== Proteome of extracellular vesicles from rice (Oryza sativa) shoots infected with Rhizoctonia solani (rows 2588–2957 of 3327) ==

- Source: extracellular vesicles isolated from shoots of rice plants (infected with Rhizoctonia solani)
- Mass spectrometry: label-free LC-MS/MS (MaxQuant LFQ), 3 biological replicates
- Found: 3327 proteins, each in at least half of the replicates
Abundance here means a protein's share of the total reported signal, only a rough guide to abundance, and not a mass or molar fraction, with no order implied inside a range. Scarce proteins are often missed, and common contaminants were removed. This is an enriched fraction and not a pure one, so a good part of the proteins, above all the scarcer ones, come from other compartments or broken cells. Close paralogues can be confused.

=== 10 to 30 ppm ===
4CLL4 (4-coumarate--CoA ligase-like 4) [Q10S72]; ABCG39 (ABC transporter G family member 39) [Q8GU88]; AGO4A (Protein argonaute 4A) [Q9SDG8]; AHP1 (Histidine-containing phosphotransfer protein 1) [Q6VAK3]; AMT1-1 (Ammonium transporter 1 member 1) [Q7XQ12]; AT15 (Acyl transferase 15) [Q7XHC4]; BASS2 (Probable sodium/metabolite cotransporter BASS2, chloroplastic) [Q5VRB2]; CCC1 (Cation-chloride cotransporter 1) [Q6Z0E2]; CFBP1 (Fructose-1,6-bisphosphatase, cytosolic) [Q0JHF8]; CKI1 (Casein kinase 1) [Q6K9N1].
CML10 (Probable calcium-binding protein CML10) [Q8RZB5]; CPA (N-carbamoylputrescine amidase) [Q93XI4]; CPX (Oxygen-dependent coproporphyrinogen-III oxidase, chloroplastic) [Q7XPL2]; CRK6 (Cysteine-rich receptor-like protein kinase 6) [Q0D5R3]; CYL1 (Cyclase-like protein 1) [Q6ZIF9]; EXLA1 (Expansin-like A1) [Q10S70]; EXPB3 (Expansin-B3) [Q336T5]; FLS2 (LRR receptor-like serine/threonine-protein kinase FLS2) [Q0JA29]; G1L6 (Protein G1-like6) [Q6K5X1]; GYRB (DNA gyrase subunit B, chloroplastic/mitochondrial) [Q5NBJ3].
HAK24/HAK25 (Potassium transporter 24) [Q5Z6K9]; IRL3 (Plant intracellular Ras-group-related LRR protein 3) [Q7XK44]; KIN13A (Kinesin-like protein KIN-13A) [B9FMJ3]; KIN4A (Kinesin-like protein KIN-4A) [Q6YUL8]; LOC_Os03g01150 (Os03g0101100 protein) [Q10T53]; LOC_Os03g05920 (FAD binding domain containing protein, expressed) [Q10RL6]; LOC_Os03g11560 (Digalactosyldiacylglycerol synthase 2, chloroplastic) [Q10Q06]; LOC_Os03g12030 (3-ketoacyl-CoA synthase) [Q10PV5]; LOC_Os03g12150 (Receptor-like serine/threonine-protein kinase) [Q8H821]; LOC_Os03g14450 (phosphopyruvate hydratase) [Q10P35].
LOC_Os03g21810 (Insulinase containing protein, expressed) [Q10LS9]; LOC_Os03g25970 (KH domain-containing protein, putative, expressed) [Q10KN9]; LOC_Os03g27120 (ICE-like protease p20 domain containing protein, expressed) [Q75LQ1]; LOC_Os03g29170 (Reticulon-like protein) [Q7Y0G4]; LOC_Os03g34040 (Small ribosomal subunit protein uS5c) [Q850W6]; LOC_Os03g48850 (valine--tRNA ligase) [Q851K9]; LOC_Os03g49960 (Expressed protein) [Q10E61]; LOC_Os03g62850 (4-coumarate--CoA ligase) [Q75LB3]; LOC_Os03g63670 (Expressed protein) [Q84T85]; LOC_Os10g10130 (Calcium binding EGF domain containing protein, expressed) [Q33AH5].
LOC_Os10g26130 (phenylalanine--tRNA ligase) [Q338I8]; LOC_Os10g26640 (Complex 1 family protein, putative, expressed) [Q7XEU6]; LOC_Os10g33720 (Methyltransferase) [Q9AV02]; LOC_Os10g36690 (Methyltransferase) [Q94GX1]; LOC_Os10g37230 (Expressed protein) [Q7XCT4]; LOC_Os10g37340 (Cys/Met metabolism PLP-dependent enzyme family protein, expressed) [Q7XCS3]; LOC_Os10g39620 (Os10g0542200 protein) [Q7XCL2]; LOC_Os11g13810 (Non-lysosomal glucosylceramidase) [Q2R859]; LOC_Os11g31980 (Carboxypeptidase) [Q2R3G8]; LOC_Os12g07110 (4-coumarate--CoA ligase) [Q2QX58].
LOC_Os12g22284 (ABC-2 type transporter family protein, expressed) [Q2QT07]; LOC_Os12g33020 (Mitochondrial import inner membrane translocase subunit Tim17/Tim22/Tim23 family protein, putative, expressed) [Q2QPW9]; LOC_Os12g36194 (Nucleoside diphosphate kinase) [Q0IMS5]; LOC_Os12g37910 (GDSL-like Lipase/Acylhydrolase family protein, expressed) [Q2QNG2]; LOC_Os12g38650 (Os12g0575200 protein) [Q2QN85]; LOC_Os12g41910 (Os12g0613250 protein) [Q2QM90]; MCCA (Methylcrotonoyl-CoA carboxylase subunit alpha, mitochondrial) [Q2QMG2]; ndhM (NAD(P)H-quinone oxidoreductase subunit M, chloroplastic) [Q7FB12]; NPR5 (BTB/POZ domain and ankyrin repeat-containing protein NPR5) [A2CIR7]; NTF2 (Nuclear transport factor 2) [Q9XJ54].
Os01g0100400 (Os01g0100400 protein) [Q655L8]; Os01g0130400 (Os01g0130400 protein) [Q0JQZ2]; Os01g0140400 (Os01g0140400 protein) [B7EU05]; Os01g0155600 (Os01g0155600 protein) [Q5ZCD9]; Os01g0175000 (Os01g0175000 protein) [Q94E46]; Os01g0210300 (Os01g0210300 protein) [Q0JPP8]; Os01g0210600 (Os01g0210600 protein) [Q9LE07]; Os01g0215000 (Os01g0215000 protein) [Q0JPM1]; Os01g0223200 (Os01g0223200 protein) [Q5NAP3]; Os01g0223900 (Receptor-like serine/threonine-protein kinase) [Q9LDT8].
Os01g0277600 (Phospholipid-transporting ATPase) [A0A0P0V0Z2]; Os01g0301900 (Os01g0301900 protein) [A0A0P0V1F9]; Os01g0355600 (Os01g0355600 protein) [Q0JMW7]; Os01g0691700 (Serine/threonine-protein phosphatase) [Q8RZZ3]; Os01g0814900 (NADH-cytochrome b5 reductase) [Q5N760]; Os01g0830100 (NADH:ubiquinone reductase (non-electrogenic)) [Q5QLT6]; Os01g0871300 (Bifunctional aspartate aminotransferase and glutamate/aspartate-prephenate aminotransferase) [Q5N9Z8]; Os01g0904200 (Os01g0904200 protein) [Q5N6W3]; Os01g0913000 (Thioredoxin F, chloroplastic) [Q8S091]; Os01g0954900 (Os01g0954900 protein) [Q8RYK3].
Os02g0107000 (Os02g0107000 protein) [Q0E4P2]; Os02g0135600 (Os02g0135600 protein) [Q6Z0Z1]; Os02g0135800 (Os02g0135800 protein) [Q6Z0Y9]; Os02g0161200 (Zinc finger CCCH domain-containing protein 13) [Q6H7U2]; Os02g0187500 (Os02g0187500 protein) [Q6ZHS7]; Os02g0224400 (Xaa-Pro dipeptidase) [Q6Z8B5]; Os02g0228300 (non-specific serine/threonine protein kinase) [Q6H5Y1]; Os02g0252100 (Os02g0252100 protein) [Q6K542]; Os02g0328300 (Os02g0328300 protein) [Q6Z6B5]; Os02g0456800 (Os02g0456800 protein) [Q6K3A0].
Os02g0506500 (Ubiquitin-like modifier-activating enzyme 5) [Q6K6K7]; Os02g0554100 (Os02g0554100 protein) [Q69SU2]; Os02g0611400 (Os02g0611400 protein) [Q6K643]; Os02g0621700 (Succinate--CoA ligase [ADP-forming] subunit beta, mitochondrial) [Q6K9N6]; Os02g0652300 (Os02g0652300 protein) [Q6H8H7]; Os02g0658900 (Os02g0658900 protein) [Q6H674]; Os02g0705400 (Os02g0705400 protein) [Q6Z2G8]; Os02g0717300 (Os02g0717300 protein) [Q6ZGV9]; Os02g0720200 (Os02g0720200 protein) [Q6ZI13]; Os02g0736500 (Nicastrin) [Q6Z743].
Os02g0810100 (Os02g0810100 protein) [Q6KA74]; Os02g0813350 (Os02g0813350 protein) [Q6K3E9]; Os02g0815500 (Alcohol dehydrogenase class-3) [Q0DWH1]; Os02g0816500 (Tubulin-specific chaperone A) [Q6K6A7]; Os02g0820400 (Os02g0820400 protein) [Q6K714]; Os02g0822500 (Phosphatidylinositol 4-phosphate 5-kinase) [Q6KA01]; Os02g0822600 (Large ribosomal subunit protein bL9c) [Q6KA00]; Os03g0134300 (ATP phosphoribosyltransferase, chloroplastic) [Q10S55]; Os03g0151600 (Os03g0151600 protein) [Q0DV39]; Os03g0320800 (non-specific serine/threonine protein kinase) [A0A0P0VWT6].
Os03g0337600 (Uroporphyrinogen decarboxylase 2, chloroplastic) [Q10LR9]; Os03g0704100 (Os03g0704100 protein) [A0A0P0W2S8]; Os03g0758100 (Alpha-1,4 glucan phosphorylase) [A0A0P0W399]; Os04g0155000 (Os04g0155000 protein) [A0A0P0W6I4]; Os04g0165700 (Cysteine synthase) [Q7XS58]; Os04g0212200 (Os04g0212200 protein) [A0A0P0W7J0]; Os04g0376500 (Eukaryotic translation initiation factor 3 subunit H) [Q7XMI6]; Os04g0428900 (COP9 signalosome complex subunit 8) [Q0JD68]; Os04g0435700 (Os04g0435700 protein) [Q7XRB6]; Os04g0485100 (Serine/threonine protein phosphatase 2A regulatory subunit) [Q7FAG9].
Os04g0490500 (Os04g0490500 protein) [A0A0P0WBX2]; Os04g0504800 (Polyadenylate-binding protein) [Q7F8Y1]; Os04g0514400 (Os04g0514400 protein) [Q7XSJ9]; Os04g0519900 (Os04g0519900 protein) [Q0JBP2]; Os04g0542900 (Os04g0542900 protein) [Q0JBC2]; Os04g0589900 (AT-hook motif nuclear-localized protein) [Q7XLZ6]; Os04g0638100 (Os04g0638100 protein) [Q0J9P7]; Os04g0665800 (Os04g0665800 protein) [Q84P62]; Os05g0107600 (Os05g0107600 protein) [Q0DLD4]; Os05g0111200 (Os05g0111200 protein) [Q65XV6].
Os05g0137200 (Os05g0137200 protein) [Q5KQM4]; Os05g0162000 (Peroxidase) [Q75IS1]; Os05g0189300 (Os05g0189300 protein) [Q60DA3]; Os05g0304400 (Guanosine nucleotide diphosphate dissociation inhibitor) [Q0DJB7]; Os05g0306000 (Os05g0306000 protein) [Q0DJA7]; Os05g0380300 (Os05g0380300 protein) [Q6L4D7]; Os05g0392050 (Os05g0392050 protein) [A0A0P0WM13]; Os05g0449600 (Os05g0449600 protein) [Q60EH3]; Os05g0460000 (Os05g0460000 protein) [Q6L509]; Os05g0490800 (Proteasome subunit alpha type) [Q6F321].
Os05g0494500 (Os05g0494500 protein) [Q65X78]; Os05g0500101 (Os05g0500101 protein) [A0A0N7KL15]; Os05g0546500 (Os05g0546500 protein) [Q6L5A4]; Os05g0556400 (Os05g0556400 protein) [Q6I612]; Os06g0109600 (UMP-CMP kinase 1) [Q5VRN0]; Os06g0112800 (Os06g0112800 protein) [A0A0P0WRG4]; Os06g0119600 (Os06g0119600 protein) [Q5VPQ6]; Os06g0168000 (Os06g0168000 protein) [A0A0N7KLL5]; Os06g0210400 (non-specific serine/threonine protein kinase) [Q69TX5]; Os06g0308000 (peptidylprolyl isomerase) [Q5Z4M6].
Os06g0496000 (Os06g0496000 protein) [Q651K5]; Os06g0531900 (Os06g0531900 protein) [Q5Z739]; Os06g0564500 (cysteine synthase) [Q5Z8Y9]; Os06g0567200 (L-ascorbate oxidase) [Q5Z645]; Os06g0572400 (Os06g0572400 protein) [Q5Z619]; Os06g0725200 (Os06g0725200 protein) [Q0D9D9]; Os07g0413800 (Os07g0413800 protein) [B9FWT3]; Os07g0445600 (Os07g0445600 protein) [Q7XI09]; Os07g0485100 (Beta-ureidopropionase) [Q8H530]; Os07g0490300 (Os07g0490300 protein) [Q7XHR1].
Os07g0534000 (Os07g0534000 protein) [A0A0P0X7D0]; Os07g0570700 (Ribosome-recycling factor, chloroplastic) [A3BLC3]; Os07g0586500 (Os07g0586500 protein) [Q0D529]; Os07g0608300 (Os07g0608300 protein) [Q6YSE8]; Os08g0161700 (NADH dehydrogenase [ubiquinone] iron-sulfur protein 6, mitochondrial) [Q84SD6]; Os08g0225000 (3-hydroxyacyl-[acyl-carrier-protein] dehydratase) [A0A0P0XD59]; Os08g0422000 (Os08g0422000 protein) [Q7EYS3]; Os08g0428800 (HMG-Y-related protein A) [Q8H3M0]; Os08g0434100 (Os08g0434100 protein) [Q9FEG7]; Os08g0476300 (Os08g0476300 protein) [Q6ZG50].
Os08g0484500 (Phospho-2-dehydro-3-deoxyheptonate aldolase) [Q6YTT3]; Os08g0486200 (Os08g0486200 protein) [Q6ZDR7]; Os08g0526300 (Os08g0526300 protein) [Q7F1E4]; Os08g0532400 (Os08g0532400 protein) [Q6YZD9]; Os08g0559000 (Os08g0559000 protein) [Q6YZI4]; Os08g0560500 (Carboxypeptidase) [Q6YYX5]; Os08g0562100 (malate dehydrogenase (NADP(+))) [Q6YYW3]; Os09g0249900 (Ferredoxin-thioredoxin reductase catalytic chain, chloroplastic) [Q6K471]; Os09g0461900 (Os09g0461900 protein) [Q67IZ7]; Os09g0494200 (chitinase) [Q0J0L1].
Os09g0544700 (Os09g0544700 protein) [Q7XXM9]; Os09g0568900 (Os09g0568900 protein) [A0A0P0XRR7]; Os10g0467900 (non-specific serine/threonine protein kinase) [A0A0P0XVI7]; Os10g0477800 (Os10g0477800 protein) [B9G693]; Os11g0248200 (Os11g0248200 protein) [Q0ITJ6]; Os11g0644100 (Os11g0644100 protein) [A0A0P0Y4V7]; Os12g0134200 (Os12g0134200 protein) [Q0IQA2]; Os12g0283800 (Os12g0283800 protein) [Q0INW6]; Os12g0628600 (Thaumatin-like protein) [P31110]; OSJNBb0044I14.4 (non-specific serine/threonine protein kinase) [Q7XEV8].
OSL2 (Gamma-aminobutyrate transaminase 1, mitochondrial) [Q7XN11]; OsSERK1 (non-specific serine/threonine protein kinase) [Q5VQL9]; P0044F08.16 (Os01g0125800 protein) [Q9AWU6]; P0432B10.23 (Os01g0814100 protein) [Q8RZK6]; ROMT-17 (Tricin synthase 2) [Q7F8T6]; SIT2/SIT1 (L-type lectin-domain containing receptor kinase SIT2) [Q7XUN6]; SPP1/SPP2 (Signal peptide peptidase 1) [Q6ZGL9]; SRP19 (Signal recognition particle 19 kDa protein) [P49964]; SSI2 (Stearoyl-[acyl-carrier-protein] 9-desaturase 2, chloroplastic) [Q8S059]; STT3A (Dolichyl-diphosphooligosaccharide--protein glycosyltransferase subunit STT3A) [Q6F2Z1].
TPC1 (Two pore calcium channel protein 1) [Q5QM84]; YSL13 (Probable metal-nicotianamine transporter YSL13) [Q7XKF4].

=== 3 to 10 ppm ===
49D11.15 (Os02g0707900 protein) [Q8S3R7]; ACC1 (Acetyl-CoA carboxylase 1) [Q8S6N5]; ALDH5F1 (Succinate-semialdehyde dehydrogenase, mitochondrial) [B9F3B6]; AMI1 (Amidase 1) [Q7XTK3]; ASMT1 (Acetylserotonin O-methyltransferase 1) [Q6EPG8]; AT4 (Acyl transferase 4) [Q5JNT2]; CARM1 (Probable histone-arginine methyltransferase CARM1) [Q7XI75]; CHLI (Magnesium-chelatase subunit ChlI, chloroplastic) [Q53RM0]; Cht8 (Chitinase 8) [Q7XCK6]; CIPK8 (CBL-interacting protein kinase 8) [Q5JLD8]; CSLF6 (Probable mixed-linked glucan synthase 6) [Q84UP7]; CSN5 (COP9 signalosome complex subunit 5) [Q8H936]; CYL4 (Cyclase-like protein 4) [Q6YX89]; D14 (Strigolactone esterase D14) [Q10QA5]; EGY1 (Probable zinc metalloprotease EGY1, chloroplastic) [Q852K0].
GYRA (Probable DNA gyrase subunit A, chloroplastic/mitochondrial) [Q7XZF7]; IDI2 (Methylthioribose-1-phosphate isomerase) [Q0ITU1]; ISPG (4-hydroxy-3-methylbut-2-en-1-yl diphosphate synthase (ferredoxin), chloroplastic) [Q6K8J4]; LGF1 (Hydroxysteroid dehydrogenase) [Q2R3W3]; LOC_Os03g03949 (Expressed protein) [Q10S76]; LOC_Os03g07910 (Hydrolase, carbon-nitrogen family protein, expressed) [Q10R10]; LOC_Os03g14990 (Chorismate synthase) [Q10NY1]; LOC_Os03g17580 (Large ribosomal subunit protein uL10c) [Q10N30]; LOC_Os03g18520 (glucan endo-1,3-beta-D-glucosidase) [Q10MT1]; LOC_Os03g40670 (glycerophosphodiester phosphodiesterase) [Q6AUZ6]; LOC_Os03g46340 (Os03g0666200 protein) [Q75H96]; LOC_Os03g46740 (ABC transporter family protein, expressed) [Q10FF1]; LOC_Os03g48260 (Expressed protein) [Q6AVI7]; LOC_Os03g52040 (Os03g0730400 protein) [Q10DG3]; LOC_Os03g60550 (NEDD8-activating enzyme E1 regulatory subunit) [Q84T99].
LOC_Os03g61050 (Defective in exine formation protein, putative, expressed) [Q10BA5]; LOC_Os03g61060 (Os03g0825800 protein) [Q10BA4]; LOC_Os03g63250 (Conserved oligomeric Golgi complex subunit 2) [Q84LH7]; LOC_Os03g63400 (Nascent polypeptide-associated complex subunit beta) [Q851Y9]; LOC_Os10g08840 (Maspardin) [Q33AQ0]; LOC_Os10g23120 (NAD(P)H-hydrate epimerase) [Q338Z4]; LOC_Os10g27340 (procollagen-proline 4-dioxygenase) [Q109P7]; LOC_Os10g36350 (MSP domain containing protein, expressed) [Q337D8]; LOC_Os10g42630 ((RAP Annotation release2) NERD domain containing protein) [Q336N9]; LOC_Os10g43050 (ATP-dependent Clp protease proteolytic subunit) [Q7XBR2]; LOC_Os11g04350 (HSR203J, putative, expressed) [Q2RAT1]; LOC_Os11g10050 (G-protein alpha subunit, putative, expressed) [Q2R941]; LOC_Os11g16550 (GUN4-like family protein, expressed) [Q53M04]; LOC_Os12g21798 (Small ribosomal subunit protein eS1) [Q0INR5]; LOC_Os12g34860 (phenylalanine--tRNA ligase) [Q2QPD4].
LOX1.1 (Linoleate 9S-lipoxygenase 2) [P29250]; MSRA4 (Peptide methionine sulfoxide reductase A4, chloroplastic) [Q336R9]; MUB2 (Membrane-anchored ubiquitin-fold protein 2) [Q67UI2]; NMCP1A (Nuclear matrix constituent protein 1a) [Q0DY81]; OJ1120_B07.121 (Polyadenylate-binding protein) [Q6Z050]; Os01g0133500 (Os01g0133500 protein) [Q5ZCN0]; Os01g0155400 (Os01g0155400 protein) [A0A0P0UYD8]; Os01g0159400 (Os01g0159400 protein) [Q5ZEL4]; Os01g0200400 (Os01g0200400 protein) [Q5QMZ8]; Os01g0208600 (SCAR-like protein 2) [Q5QNA6]; Os01g0595600 (Os01g0595600 protein) [Q8L562]; Os01g0660300 (Pyruvate kinase) [Q0JKP1]; Os01g0834200 (V-type proton ATPase subunit a) [Q5QLD9]; Os01g0836800 (Os01g0836800 protein) [Q8S1S0]; Os01g0926600/Os02g0520750/GUT1 (Probable glucuronosyltransferase Os01g0926600) [Q8S1X8].
Os02g0124599 (Os02g0124599 protein) [A0A0P0VE50]; Os02g0137400 (Os02g0137400 protein) [A0A0P0VEN2]; Os02g0141300 (Os02g0141300 protein) [Q6YX79]; Os02g0149800 (Probable protein phosphatase 2C 10) [Q67UX7]; Os02g0188000 (Glycosyltransferase) [Q6ZHS1]; Os02g0307000 (Os02g0307000 protein) [Q6K2Y3]; Os02g0552000 (Transmembrane 9 superfamily member) [Q6ZI33]; Os02g0709800 (TBC1 domain family member 15) [Q5SMT0]; Os02g0725100 (Os02g0725100 protein) [B7EW17]; Os02g0733300 (Endoglucanase 6) [Q6Z2J3]; Os02g0734600 (Os02g0734600 protein) [A3AB40]; Os02g0746000 (Os02g0746000 protein) [Q6YWY5]; Os03g0102000 (Os03g0102000 protein) [B9FA98]; Os03g0105300 (Os03g0105300 protein) [A0A0P0VRY1]; Os03g0107400 (Os03g0107400 protein) [Q0DVY2].
Os03g0267300 (Fructose-1,6-bisphosphatase, chloroplastic) [O64422]; Os03g0417800 (Protein SPIRAL1-like 1) [Q7Y1L9]; Os03g0655700 (3-isopropylmalate dehydrogenase) [A0A0P0W1E6]; Os03g0686300 (Os03g0686300 protein) [A0A0P0W1J8]; Os03g0816900 (SCAR-like protein 1) [Q84TX2]; Os04g0102500 (Os04g0102500 protein) [Q7XTB5]; Os04g0106400 (Os04g0106400 protein) [Q7X6P0]; Os04g0183500 (Os04g0183500 protein) [A0A0P0W7B4]; Os04g0244800 (Os04g0244800 protein) [Q7XWS9]; Os04g0305700 (Glycosyltransferase) [Q7XVP1]; Os04g0321700 (Os04g0321700 protein) [Q7X7Y5]; Os04g0409200 (Os04g0409200 protein) [A0A0P0W9U3]; Os04g0439900 (Protein TIC 40, chloroplastic) [Q0JD02]; Os04g0469500 (Os04g0469500 protein) [A0A0P0WBF4]; Os04g0490100 (Protoporphyrinogen oxidase) [A0A0N7KJA0].
Os04g0490800 (phosphoglycolate phosphatase) [Q7X7H3]; Os04g0525900 (Os04g0525900 protein) [Q7XKJ7]; Os04g0539800 (Os04g0539800 protein) [Q7XR93]; Os04g0555600 (Os04g0555600 protein) [A0A0N7KJH4]; Os04g0608100 (Os04g0608100 protein) [Q0JAB2]; Os04g0682050 (Anamorsin homolog 2) [Q7XPW7]; Os05g0141000 (Os05g0141000 protein) [A0A0P0WHQ7]; Os05g0160100 (Os05g0160100 protein) [Q6ATC3]; Os05g0168500 (Transmembrane 9 superfamily member) [Q60DU0]; Os05g0180400 (Os05g0180400 protein) [Q5KQK3]; Os05g0235800 (DNA replication licensing factor MCM6) [Q6F353]; Os05g0277500 (Germin-like protein 5-1) [Q6I544]; Os05g0355400 (Os05g0355400 protein) [Q5W6Y8]; Os05g0395300 (Os05g0395300 protein) [Q6AU71]; Os05g0406000 (Os05g0406000 protein) [Q0DI98].
Os05g0410200 (Cell death associated protein) [Q6J657]; Os05g0455600 (PRA1 family protein) [B7E4Q0]; Os05g0458100 (peptidylprolyl isomerase) [Q65XG1]; Os05g0524300 (Os05g0524300 protein) [Q0DGM0]; Os05g0526800 (Glycosyltransferase) [Q65X86]; Os06g0133900 (3-phosphoshikimate 1-carboxyvinyltransferase) [A0A0N7KLH2]; Os06g0140100 (Leucine carboxyl methyltransferase 1 homolog) [Q5VPE9]; Os06g0167500 (non-specific serine/threonine protein kinase) [Q5VRG4]; Os06g0301300 (Os06g0301300 protein) [A0A0N7KLZ4]; Os06g0486400 (Os06g0486400 protein) [Q67WX3]; Os06g0531200 (Os06g0531200 protein) [Q5Z790]; Os06g0571100 (histone deacetylase) [Q5Z608]; Os06g0653800 (Os06g0653800 protein) [Q67WC9]; Os06g0653900 (Os06g0653900 protein) [Q67WC8]; Os06g0699500 (L-dopachrome isomerase) [Q5Z858].
Os06g0715600 (BRISC and BRCA1-A complex member 2) [Q5Z9P5]; Os06g0728800 (Os06g0728800 protein) [A0A0P0X182]; Os07g0158300 (Os07g0158300 protein) [A0A0P0X2H7]; Os07g0171100 (Os07g0171100 protein) [Q69LC0]; Os07g0185300 (Os07g0185300 protein) [Q6ZLG2]; Os07g0295400 (Os07g0295400 protein) [Q6YVE2]; Os07g0486500 (Os07g0486500 protein) [Q84ZE8]; Os07g0495200 (ATP synthase subunit delta', mitochondrial) [Q8GTK7]; Os07g0573300 (Os07g0573300 protein) [Q6ZL20]; Os07g0619100 (Os07g0619100 protein) [Q8LHQ6]; Os07g0622700 (Os07g0622700 protein) [Q7XI46]; Os07g0641700 (Protein groES) [Q8H3I7]; Os07g0690400 (protein-serine/threonine phosphatase) [Q7F0H8]; Os08g0162000 (Transmembrane 9 superfamily member) [B7F4V5]; Os08g0205900 (Probable gamma-aminobutyrate transaminase 3, mitochondrial) [Q6ZCF0].
Os08g0224700 (26S proteasome non-ATPase regulatory subunit 1 homolog) [Q6Z921]; Os08g0267300 (Os08g0267300 protein) [Q6YTJ6]; Os08g0323266 (Signal recognition particle subunit SRP68) [A0A0P0XEL7]; Os08g0424200 (Os08g0424200 protein) [Q0J5L9]; Os08g0542100 (Os08g0542100 protein) [A0A0P0XJU9]; Os08g0545000 (Os08g0545000 protein) [Q6ZBH4]; Os08g0556900 (Os08g0556900 protein) [A0A0P0XJA3]; Os08g0558200 (Os08g0558200 protein) [Q6YZJ0]; Os09g0272900 (Os09g0272900 protein) [Q6H4Y5]; Os09g0375000 (phosphopyruvate hydratase) [B7FA07]; Os09g0487600 (Os09g0487600 protein) [A0A0P0XNS4]; Os09g0533100 (Pantothenate kinase 2) [Q0J035]; Os09g0565200 (Os09g0565200 protein) [Q650W6]; Os10g0403700 (Os10g0403700 protein) [A0A0P0XUE2]; Os11g0132700 (Os11g0132700 protein) [Q0IUV5].
Os11g0169200 (Putative auxin transporter-like protein 4) [Q53JG7]; Os11g0284900 (Glutathione peroxidase) [Q0ITA3]; Os11g0433600 (Os11g0433600 protein) [Q0IT03]; Os11g0670700 (Vacuolar protein sorting-associated protein) [A0A0P0Y553]; Os12g0165900 (Nucleoporin autopeptidase) [B9GC17]; Os12g0285500 (Probable Ufm1-specific protease) [Q0INW1]; Os12g0576600 (Purple acid phosphatase) [Q0IMD7]; OSJNBa0029H02.25 (OSJNBa0029H02.25 protein) [Q0JBZ3]; OsMCA1 (Mid1-complementing activity 1) [Q10RJ5]; P0617C02.103 (Peroxidase) [Q8L3W2]; PIPK1 (Phosphatidylinositol 4-phosphate 5-kinase 1) [Q6EX42]; RAB5A (Ras-related protein Rab5A) [Q0ILQ6]; Rice2 (Cytochrome P450) [Q9FDZ1]; RPS26 (Small ribosomal subunit protein eS26) [P49216]; RSZP21 (Serine/arginine-rich splicing factor RSZ21) [Q6K4N0].
UGD4 (UDP-glucose 6-dehydrogenase 4) [Q2QS14]; VLN3 (Villin-3) [Q67U26]; YSL14 (Probable metal-nicotianamine transporter YSL14) [Q6H7J6].